Title: Mus musculus Eif2ak4 (eIF-2-alpha kinase GCN2)

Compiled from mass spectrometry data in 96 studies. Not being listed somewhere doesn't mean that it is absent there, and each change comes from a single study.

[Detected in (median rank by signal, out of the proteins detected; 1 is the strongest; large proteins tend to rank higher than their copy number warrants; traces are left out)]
* ML-1 cells | #1100 of 7000 (1 study)
* late 2-cell embryo | #1400 of 5200 (2 studies, 1400 to 1500)
* MII oocytes | #1500 of 5200 (3 studies, 1300 to 1600)
* late 1-cell embryo | #1500 of 5200 (2 studies)
* morula | #1400 of 4300 (2 studies, 900 to 2000)
* 4-cell embryo | #1300 of 3600 (2 studies, 1100 to 1500)
* 8-cell embryo | #1400 of 3900 (2 studies, 1200 to 1600)
* 1-cell embryo | #1200 of 2500 (1 study)
* 2-cell embryo | #1100 of 2200 (1 study)
* B16-F10 cells | #2500 of 7400 (1 study)
* pancreas | #2200 of 5300 (2 studies, 1400 to 2900)
* B cells | #2500 of 7000 (2 studies, 830 to 4100)
* blood progenitor cells | #2800 of 8300 (1 study)
* femur | #2500 of 6200 (1 study)
* activated B cells | #2900 of 7800 (2 studies, 2500 to 3200)
* full-grown oocytes | #2200 of 4200 (1 study)
* epididymal white adipose tissue | #2300 of 4400 (1 study)
* spinal cord macrophages | #3200 of 8400 (1 study)
* cortical astrocytes | #3100 of 6500 (1 study)
* fetal liver HSPCs | #2200 of 3300 (1 study)
* lung | #3100 of 6600 (3 studies, 1700 to 4400)
* lung adenocarcinoma cells | #2900 of 5500 (1 study)
* blastocyst | #2800 of 5200 (2 studies, 2700 to 2900)
* N9 microglia | #3100 of 6300 (1 study)
* oocytes | #2400 of 3700 (3 studies, 2400 to 3900)
* IMG microglial cells | #3600 of 7700 (2 studies, 2400 to 4800)
* NSC-34 cells | #3300 of 6300 (1 study)
* lung fibroblasts | #3500 of 7100 (1 study)
* Th2 cells | #3600 of 7200 (2 studies, 3200 to 3900)
* embryo head | #3800 of 7400 (1 study)
* Th17 cells | #3400 of 6000 (1 study)
* podocytes | #3800 of 7400 (1 study)
* embryonic stem cells | #3500 of 6300 (4 studies, 2400 to 5000)
* immortalized bone marrow-derived macrophages | #3600 of 6300 (1 study)
* BV-2 cells | #4100 of 8100 (1 study)
* lymph node T cells | #3900 of 7000 (1 study)
* spermatogonia | #3600 of 5900 (2 studies, 3100 to 4100)
* Hepa 1-6 cells | #4100 of 7800 (1 study)
* MutuDC cells | #3800 of 6400 (1 study)
* nucleus accumbens | #3400 of 5400 (1 study)
* embryonic fibroblasts | #3900 of 6900 (9 studies, middle half 3600 to 4300)
* pancreatic islets | #4400 of 8500 (2 studies, 3200 to 5500)
* microglia | #3800 of 6600 (2 studies, 3800 to 3900)
* cerebral cortex | #4400 of 8600 (1 study)
* cancer-associated fibroblasts | #3500 of 5500 (1 study)
* anterior presomitic mesoderm | #4200 of 7500 (1 study)
* posterior presomitic mesoderm | #4200 of 7400 (1 study)
* bone marrow inflammatory monocytes | #4100 of 6700 (1 study)
* brain | #4700 of 8900 (4 studies, 3900 to 5600)
* somites | #4400 of 7500 (1 study)
* fibroblasts | #4600 of 7900 (1 study)
* B16 cells | #3900 of 5600 (1 study)
* CD8+ T cells | #4600 of 7700 (3 studies, 3800 to 5300)
* mini-oocytes | #4100 of 6000 (1 study)
* ovary | #4700 of 7900 (1 study)
* dorsal root ganglion | #5100 of 8800 (2 studies, 3600 to 6500)
* glomeruli | #5400 of 9700 (1 study)
* bone marrow-derived macrophages | #4600 of 7000 (2 studies, 4200 to 4900)
* Neuro-2a cells | #4700 of 7200 (2 studies, 4700 to 4800)
* liver | #5700 of 11000 (1 study)
* kidney | #5800 of 11000 (1 study)
* spermatocytes | #4700 of 7000 (1 study)
* T cells | #5100 of 7400 (1 study)
* primary neurons | #5700 of 9200 (1 study)
* striatum | #5700 of 8800 (1 study)
* testis | #5600 of 8600 (3 studies, 2500 to 6600)
* hippocampus | #5500 of 8400 (1 study)
* neuroblastoma tumor | #5600 of 8200 (2 studies, 4200 to 7000)

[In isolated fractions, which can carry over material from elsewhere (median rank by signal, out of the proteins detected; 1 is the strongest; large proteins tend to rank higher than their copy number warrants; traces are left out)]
* brain endothelial cells, extracellular vesicles | #1100 of 4900 (1 study)

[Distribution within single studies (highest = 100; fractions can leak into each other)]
* MII oocytes 100, late 1-cell embryo 99, late 2-cell embryo 98, 4-cell embryo 95, down to blastocyst 42
* BV-2 cells 100, cultured microglia 23, microglia 8
* dorsal spinal cord 100, dorsal root ganglion 17, sciatic nerve 5
* fractions of neural stem cells: cytosol 100, whole 66, nucleus 29

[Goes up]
* anti-IgM (40 h) vs naive, in B cells purified from lymph nodes of adult C57BL/6 mice: 1.6× (n=3)
* anti-IgM + anti-CD40 + IL-4 (40 h) vs naive, in B cells purified from lymph nodes of adult C57BL/6 mice: 1.7× (n=3)
* anti-IgM + IL-4 (40 h) vs naive, in B cells purified from lymph nodes of adult C57BL/6 mice: 1.7× (n=3)
* CD3/CD28 stimulation for 48 h vs not stimulated, Foxk1 knockout, in CD8+ T cells from wild-type mice: 1.8× (n=4)
* day 3 vs day 0 of reprogramming, CYLD-deficient, in mouse embryonic fibroblasts and early iPSC colonies during reprogramming with Yamanaka factors: 2.1× (n=3)
* hepatocyte-specific Atg7 knockout vs control, in cytoplasmic fraction of livers from 3-month-old C57BL/6 mice: 3.9×

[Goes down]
* mTOR inhibitor (5 days) vs normal E4.5, in single pre-implantation mouse embryos: 3× (n=4)
* wild-type C. rodentium-attached cells (6 dpi) vs uninfected, in EpCAM+ colonic epithelial cells sorted from distal colon of C57BL/6 mice: 1.9× (n=3)
* CRM12 C. rodentium-attached cells (6 dpi) vs uninfected, in EpCAM+ colonic epithelial cells sorted from distal colon of C57BL/6 mice: 1.8× (n=3)
* Pam3CSK4 priming then transfected Kdo2-lipid A vs untreated, in immortalized bone-marrow-derived macrophages from mice: 2.3× (n=3)
* Pam3CSK4 priming then transfected lipid IVa vs untreated, in immortalized bone-marrow-derived macrophages from mice: 2.1× (n=3)
* LPS (6 h) vs untreated, in MARCKS knockout cells, in immortalized mouse macrophages with CRISPR MARCKS knockout: 2× (n=3)
* LPS (24 h) vs untreated, in MARCKS knockout cells, in immortalized mouse macrophages with CRISPR MARCKS knockout: 2.9× (n=3)
* 4F mini-oocytes (day 21) vs in vivo fully grown oocytes, in oocyte-like cells (mini-oocytes) induced in culture from mouse embryonic stem cells vs fully grown oocytes collected from ovaries of mice: 4.1× (n=3)
* 8F mini-oocytes (day 21) vs in vivo fully grown oocytes, in oocyte-like cells (mini-oocytes) induced in culture from mouse embryonic stem cells vs fully grown oocytes collected from ovaries of mice: 3.5× (n=3)
* postnatal day 5 vs day 2, in oocytes isolated from mouse ovaries: 5.4× (n=6)
* early diplotene vs late pachytene spermatocytes, in sorted male germ cells from mouse testis: 1.9× (n=3)

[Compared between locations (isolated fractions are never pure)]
* dorsal spinal cord vs dorsal root ganglia, in Mus musculus: 5.9× higher (n=6)
* nucleus vs cytosol, in mouse neural stem cells: 3.5× lower (n=4)

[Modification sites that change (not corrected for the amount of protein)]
* S550 phosphorylation (UID78536): 1 Gy X-rays vs unirradiated, 5 min after irradiation, in mouse IB10 embryonic stem cells: 1.8× lower (n=6)
* S554 phosphorylation (Q9QZ05): Ybx1 shRNA knockdown vs non-targeting shRNA, in mouse Ba/F3 pro-B cells expressing JAK2 V617F: 2× higher (n=4)